**RPN8B (26S proteasome non-ATPase regulatory subunit 7 homolog B), Arabidopsis thaliana**

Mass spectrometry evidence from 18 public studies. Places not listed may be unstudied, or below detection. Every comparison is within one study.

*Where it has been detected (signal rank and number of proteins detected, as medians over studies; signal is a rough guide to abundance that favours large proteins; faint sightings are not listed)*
  cultured cells — no. 1100 of 2800 (1 study)
  seedling — no. 2300 of 6100 (5 studies, 980 to 4100)
  cell suspension culture — no. 3000 of 4800 (1 study)
  whole plant — no. 3800 of 7700 (2 studies, 3100 to 4600)
  root — no. 4300 of 7600 (3 studies, 3600 to 5200)
  seed — no. 4500 of 7800 (1 study)

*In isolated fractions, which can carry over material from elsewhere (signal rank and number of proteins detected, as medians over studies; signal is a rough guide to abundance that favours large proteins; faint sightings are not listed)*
  cultured cells, clathrin-coated vesicles — no. 420 of 3400 (1 study)
  cell suspension culture, soluble fraction — no. 1000 of 6000 (1 study)

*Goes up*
  leaves of mature rosette of Arabidopsis thaliana; ciaf1-1 mutant vs wild type Col-0: 1.3× (n=2)
  Arabidopsis thaliana Col-0 plants; carbon starvation vs control with carbon: 2× (n=4)
  Arabidopsis thaliana plants; carbon starvation vs control with carbon, in atg5 knockout: 1.6× (n=4)
  Arabidopsis thaliana plants; carbon starvation vs control with carbon, in atg7 knockout: 1.8× (n=4)
  Arabidopsis thaliana plants; carbon starvation vs control with carbon, in atg8 nine-gene mutant: 1.7× (n=4)

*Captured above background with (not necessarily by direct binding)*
  anti-FLAG pull-downs from leaves of Arabidopsis thaliana Col-0 plants; FLAG-His-ZTL decoy pull-down vs FLAG-His-GFP pull-down: quantified only in ZTL decoy (n=3)
  anti-FLAG pull-downs from leaves of Arabidopsis thaliana Col-0 plants; FLAG-His-ZTL decoy pull-down vs untransformed Col-0 pull-down: quantified only in ZTL decoy (n=3)
  affinity purifications from Arabidopsis thaliana seedlings; PAG1 pull-down vs untagged Col-0 control, both without ATP: quantified only in PAG1 no ATP (n=3)
  affinity purifications from Arabidopsis thaliana seedlings; RPT4a pull-down vs untagged Col-0 control, both without ATP: quantified only in RPT4a no ATP (n=3)
  affinity purifications from Arabidopsis thaliana seedlings; RPT4b pull-down vs untagged Col-0 control, both without ATP: quantified only in RPT4b no ATP (n=3)
  affinity purifications from Arabidopsis thaliana seedlings; PAG1 pull-down vs untagged Col-0 control, both with ATP: quantified only in PAG1 +ATP (n=3)
  affinity purifications from Arabidopsis thaliana seedlings; RPT4a pull-down vs untagged Col-0 control, both with ATP: quantified only in RPT4a +ATP (n=3)